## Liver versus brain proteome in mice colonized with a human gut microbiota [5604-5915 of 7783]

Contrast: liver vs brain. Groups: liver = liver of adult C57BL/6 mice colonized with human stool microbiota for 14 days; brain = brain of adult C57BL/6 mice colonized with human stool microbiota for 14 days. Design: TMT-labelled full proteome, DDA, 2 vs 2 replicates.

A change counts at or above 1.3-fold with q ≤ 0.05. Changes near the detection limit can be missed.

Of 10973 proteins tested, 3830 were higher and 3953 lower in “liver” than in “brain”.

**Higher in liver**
Eif5: 1.6×, 2/2 agree; Fez2: 1.6×, 2/2 agree; Ddx49: 1.6×, 2/2 agree; Myo1e: 1.6×, 2/2 agree; Xylt2: 1.6×, 2/2 agree; Creb3: 1.6×, 2/2 agree; Mrps27: 1.6×, 2/2 agree; Bdh2: 1.6×, 2/2 agree; Mdk: 1.6×, 2/2 agree; Odr4: 1.6×, 2/2 agree; Lrrc25: 1.6×, 2/2 agree; Tmem14c: 1.6×, 2/2 agree; Tep1: 1.6×, 2/2 agree; Gal3st1: 1.6×, 2/2 agree; Card10: 1.6×, 2/2 agree; Sod3: 1.6×, 2/2 agree; Igkv13-84: 1.6×, 2/2 agree; Parn: 1.6×, 2/2 agree; Syk: 1.6×, 2/2 agree; Retnla: 1.6×, 2/2 agree; Abca1: 1.6×, 2/2 agree; Grpel2: 1.6×, 2/2 agree; Mrpl3: 1.6×, 2/2 agree; Mphosph6: 1.6×, 2/2 agree; Adgrf5: 1.6×, 2/2 agree; Unc45a: 1.6×, 2/2 agree; Uncharacterized protein C8orf76 homolog (Q9D2X8): 1.6×, 2/2 agree.
Umod: 1.6×, 2/2 agree; Lyn: 1.6×, 2/2 agree; Tie1: 1.6×, 2/2 agree; Nom1: 1.6×, 2/2 agree; Vmp1: 1.6×, 2/2 agree; Rgp1: 1.6×, 2/2 agree; Mtap: 1.6×, 2/2 agree; Smim7: 1.6×, 2/2 agree; Efemp1: 1.6×, 2/2 agree; Gsdmc3: 1.6×, 2/2 agree; Coq5: 1.6×, 2/2 agree; Angptl2: 1.6×, 2/2 agree; Rnf181: 1.6×, 2/2 agree; Ints15: 1.6×, 2/2 agree; Golga2: 1.6×, 2/2 agree; Psmc4: 1.6×, 2/2 agree; Hus1: 1.6×, 2/2 agree; Nop10: 1.6×, 2/2 agree; Mep1a: 1.6×, 2/2 agree; Nek6: 1.6×, 2/2 agree; Arhgef38: 1.6×, 2/2 agree; Lclat1: 1.6×, 2/2 agree; MLV-related proviral Env polyprotein (P10404): 1.6×, 2/2 agree; Fam50a: 1.6×, 2/2 agree; Sytl1: 1.6×, 2/2 agree; Hps5: 1.6×, 2/2 agree; Pomt2: 1.6×, 2/2 agree.
Nub1: 1.6×, 2/2 agree; Mrps14: 1.6×, 2/2 agree; Pear1: 1.6×, 2/2 agree; Shld2: 1.6×, 2/2 agree; Sdhaf1: 1.6×, 2/2 agree; Tmed1: 1.6×, 2/2 agree; Nek7: 1.6×, 2/2 agree; Greb1l: 1.6×, 2/2 agree; Trnau1ap: 1.6×, 2/2 agree; Ilrun: 1.6×, 2/2 agree; Diaph1: 1.6×, 2/2 agree; Dapk1: 1.6×, 2/2 agree; Scarf2: 1.6×, 2/2 agree; Mrps31: 1.6×, 2/2 agree; Scel: 1.6×, 2/2 agree; Sbds: 1.6×, 2/2 agree; Pgrmc2: 1.6×, 2/2 agree; Eif3i: 1.6×, 2/2 agree; Hdac7: 1.6×, 2/2 agree; Ppp2r3c: 1.6×, 2/2 agree; Arhgdib: 1.6×, 2/2 agree; Tns2: 1.6×, 2/2 agree; Aagab: 1.6×, 2/2 agree; Gxylt1: 1.6×, 2/2 agree; Zhx2: 1.6×, 2/2 agree; Kars1: 1.6×, 2/2 agree; Etv6: 1.6×, 2/2 agree.
Psmc6: 1.6×, 2/2 agree; Atosa: 1.6×, 2/2 agree; Psmd10: 1.6×, 2/2 agree; Rfc3: 1.6×, 2/2 agree; Ncln: 1.6×, 2/2 agree; Edem3: 1.6×, 2/2 agree; Rbm43: 1.6×, 2/2 agree; Pin4: 1.6×, 2/2 agree; Rbfa: 1.6×, 2/2 agree; Tgfb1: 1.6×, 2/2 agree; Wdr73: 1.6×, 2/2 agree; S100g: 1.6×, 2/2 agree; Chd6: 1.6×, 2/2 agree; Lrig2: 1.6×, 2/2 agree; Aimp1: 1.6×, 2/2 agree; Gfm1: 1.6×, 2/2 agree; Gimap9: 1.6×, 2/2 agree; Adipoq: 1.6×, 2/2 agree; Mpc1: 1.6×, 2/2 agree; Frmd6: 1.6×, 2/2 agree; Naa60: 1.6×, 2/2 agree; Arap1: 1.6×, 2/2 agree; Mars1: 1.6×, 2/2 agree; Zfyve21: 1.6×, 2/2 agree; Mrpl20: 1.6×, 2/2 agree; Utp6: 1.6×, 2/2 agree; Preb: 1.6×, 2/2 agree.
Uqcc5: 1.6×, 2/2 agree; Gm55359: 1.6×, 2/2 agree; Col1a2: 1.6×, 2/2 agree; Fkbp2: 1.6×, 2/2 agree; Ufm1: 1.5×, 2/2 agree; Palmd: 1.5×, 2/2 agree; Irf9: 1.5×, 2/2 agree; Psmd12: 1.5×, 2/2 agree; Ero1a: 1.5×, 2/2 agree; Nedd1: 1.5×, 2/2 agree; Aatf: 1.5×, 2/2 agree; Chmp6: 1.5×, 2/2 agree; Atg7: 1.5×, 2/2 agree; Tent4b: 1.5×, 2/2 agree; Vtn: 1.5×, 2/2 agree; Utp20: 1.5×, 2/2 agree; Nr2f6: 1.5×, 2/2 agree; Col4a1: 1.5×, 2/2 agree; Lrrc41: 1.5×, 2/2 agree; Itgb1bp1: 1.5×, 2/2 agree; Cyp2c38: 1.5×, 2/2 agree; Rela: 1.5×, 2/2 agree; Ibtk: 1.5×, 2/2 agree; Zfc3h1: 1.5×, 2/2 agree; Rgl3: 1.5×, 2/2 agree; Myo9b: 1.5×, 2/2 agree; Mrps16: 1.5×, 2/2 agree.
Gtf2ird1: 1.5×, 2/2 agree; Myo5b: 1.5×, 2/2 agree; Cdkl1: 1.5×, 2/2 agree; Mrps10: 1.5×, 2/2 agree; Txlna: 1.5×, 2/2 agree; Tm9sf4: 1.5×, 2/2 agree; Evi5: 1.5×, 2/2 agree; Dcaf13: 1.5×, 2/2 agree; Ddx28: 1.5×, 2/2 agree; Rcsd1: 1.5×, 2/2 agree; Stat5a: 1.5×, 2/2 agree; Kank2: 1.5×, 2/2 agree; Ldlrap1: 1.5×, 2/2 agree; Traf2: 1.5×, 2/2 agree; Ly75: 1.5×, 2/2 agree; Polr1e: 1.5×, 2/2 agree; Mtmr14: 1.5×, 2/2 agree; Tnfaip1: 1.5×, 2/2 agree; Yme1l1: 1.5×, 2/2 agree; Herc6: 1.5×, 2/2 agree; Ctnna1: 1.5×, 2/2 agree.

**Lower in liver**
Hexb: 1.7×, 2/2 agree; Mapk8ip2: 1.7×, 2/2 agree; Epn1: 1.7×, 2/2 agree; Igfbp5: 1.7×, 2/2 agree; Pfkfb4: 1.7×, 2/2 agree; Irf2bpl: 1.7×, 2/2 agree; Bag4: 1.7×, 2/2 agree; Hmga1: 1.7×, 2/2 agree; Raver2: 1.7×, 2/2 agree; Ptp4a1: 1.7×, 2/2 agree; Harbi1: 1.7×, 2/2 agree; Nkiras1: 1.7×, 2/2 agree; Grk5: 1.7×, 2/2 agree; Pank4: 1.7×, 2/2 agree; Hip1: 1.7×, 2/2 agree; Gak: 1.7×, 2/2 agree; Zdhhc17: 1.7×, 2/2 agree; Bmpr1a: 1.7×, 2/2 agree; Hnrnpd: 1.7×, 2/2 agree; Dbh: 1.7×, 2/2 agree; Ptprn: 1.7×, 2/2 agree; Slc25a19: 1.7×, 2/2 agree; Trappc4: 1.7×, 2/2 agree; Plxdc1: 1.7×, 2/2 agree; Tpd52l1: 1.7×, 2/2 agree.
Ppm1f: 1.7×, 2/2 agree; Tenm1: 1.7×, 2/2 agree; Ing3: 1.7×, 2/2 agree; Smarcd1: 1.7×, 2/2 agree; Robo1: 1.7×, 2/2 agree; Fgd3: 1.7×, 2/2 agree; Kctd3: 1.7×, 2/2 agree; Nckap5l: 1.7×, 2/2 agree; Emd: 1.7×, 2/2 agree; Lyst: 1.7×, 2/2 agree; Lin7b: 1.7×, 2/2 agree; Crk: 1.7×, 2/2 agree; Gm12185: 1.7×, 2/2 agree; Them4: 1.7×, 2/2 agree; Per2: 1.7×, 2/2 agree; Mbtps1: 1.7×, 2/2 agree; Dcun1d4: 1.7×, 2/2 agree; Vps26b: 1.7×, 2/2 agree; Tulp4: 1.7×, 2/2 agree; Tmem132e: 1.7×, 2/2 agree; Sgta: 1.7×, 2/2 agree; Plec: 1.7×, 2/2 agree; Sppl2b: 1.7×, 2/2 agree; Kcnt2: 1.7×, 2/2 agree; Get3: 1.7×, 2/2 agree.
Trim32: 1.7×, 2/2 agree; Abtb3: 1.7×, 2/2 agree; Bach1: 1.7×, 2/2 agree; Tatdn2: 1.7×, 2/2 agree; Kctd5: 1.7×, 2/2 agree; Trhde: 1.7×, 2/2 agree; Sh3glb1: 1.7×, 2/2 agree; Vps9d1: 1.7×, 2/2 agree; Cachd1: 1.7×, 2/2 agree; Daam2: 1.7×, 2/2 agree; Dcaf6: 1.7×, 2/2 agree; Axin1: 1.7×, 2/2 agree; Get4: 1.7×, 2/2 agree; Minar1: 1.7×, 2/2 agree; C2cd2l: 1.7×, 2/2 agree; Sgsm2: 1.7×, 2/2 agree; Tusc1: 1.7×, 2/2 agree; Hdac4: 1.7×, 2/2 agree; Yeats4: 1.7×, 2/2 agree; Cntn6: 1.7×, 2/2 agree; Tigar: 1.7×, 2/2 agree; Thg1l: 1.7×, 2/2 agree; Zfp407: 1.7×, 2/2 agree; Lmtk2: 1.7×, 2/2 agree; Clip3: 1.7×, 2/2 agree.
Ube2q1: 1.7×, 2/2 agree; Pik3c3: 1.7×, 2/2 agree; Snx15: 1.7×, 2/2 agree; Ephb1: 1.7×, 2/2 agree; Jakmip3: 1.7×, 2/2 agree; Flywch2: 1.7×, 2/2 agree; Rab9b: 1.7×, 2/2 agree; Armcx2: 1.7×, 2/2 agree; Tpd52: 1.7×, 2/2 agree; Smyd3: 1.7×, 2/2 agree; Protein C1orf43 homolog (Q8R092): 1.7×, 2/2 agree; Mlf1: 1.7×, 2/2 agree; Myo18a: 1.7×, 2/2 agree; Megf8: 1.7×, 2/2 agree; Strn3: 1.7×, 2/2 agree; Rps6ka1: 1.7×, 2/2 agree; Plekhg1: 1.7×, 2/2 agree; Sumo2: 1.7×, 2/2 agree; Ppm1l: 1.7×, 2/2 agree; Nhsl1: 1.7×, 2/2 agree; Smg9: 1.7×, 2/2 agree; Cacng3: 1.7×, 2/2 agree; Afap1l1: 1.7×, 2/2 agree; Rab21: 1.7×, 2/2 agree; Grk6: 1.7×, 2/2 agree.
Sgf29: 1.7×, 2/2 agree; Sulf2: 1.7×, 2/2 agree; Lrrc75a: 1.7×, 2/2 agree; Bcap29: 1.7×, 2/2 agree; Camkmt: 1.7×, 2/2 agree; Actr10: 1.7×, 2/2 agree; Scamp2: 1.7×, 2/2 agree; Fbxo31: 1.7×, 2/2 agree; Pgap4: 1.7×, 2/2 agree; Kcnj4: 1.7×, 2/2 agree; Ino80e: 1.7×, 2/2 agree; Nwd1: 1.7×, 2/2 agree; Cpne8: 1.7×, 2/2 agree; Dnajb5: 1.7×, 2/2 agree; Klhl11: 1.7×, 2/2 agree; Vamp7: 1.7×, 2/2 agree; Tra2a: 1.7×, 2/2 agree; Fut9: 1.7×, 2/2 agree; Pcdh10: 1.7×, 2/2 agree; Atp12a: 1.7×, 2/2 agree; Eef1akmt2: 1.7×, 2/2 agree; Adck1: 1.7×, 2/2 agree; Ccar2: 1.7×, 2/2 agree; Ptprj: 1.7×, 2/2 agree; Phospho1: 1.7×, 2/2 agree.
Tomm20: 1.7×, 2/2 agree; Carmil1: 1.7×, 2/2 agree; R3hdm2: 1.7×, 2/2 agree; Tmem278: 1.7×, 2/2 agree; Tmem160: 1.7×, 2/2 agree; Rbmxl1: 1.7×, 2/2 agree; 2310061I04Rik: 1.7×, 2/2 agree; Flrt1: 1.7×, 2/2 agree; Fhdc1: 1.7×, 2/2 agree; Ralbp1: 1.7×, 2/2 agree; Zfp651: 1.7×, 2/2 agree; Mpped2: 1.7×, 2/2 agree; Phaf1: 1.7×, 2/2 agree; Polr2m: 1.7×, 2/2 agree; Prune1: 1.7×, 2/2 agree; Npas2: 1.7×, 2/2 agree; Gmds: 1.7×, 2/2 agree; Arhgef6: 1.7×, 2/2 agree; Bles03: 1.7×, 2/2 agree; Sh3pxd2b: 1.7×, 2/2 agree; Lrp8: 1.7×, 2/2 agree; Prr5: 1.7×, 2/2 agree; Cntn5: 1.7×, 2/2 agree; Rapgef1: 1.7×, 2/2 agree; Prkg1: 1.7×, 2/2 agree.
Fabp5: 1.7×, 2/2 agree; Cptp: 1.7×, 2/2 agree; Kif5b: 1.7×, 2/2 agree; Tmem108: 1.7×, 2/2 agree; Uba3: 1.7×, 2/2 agree; Sparc: 1.7×, 2/2 agree.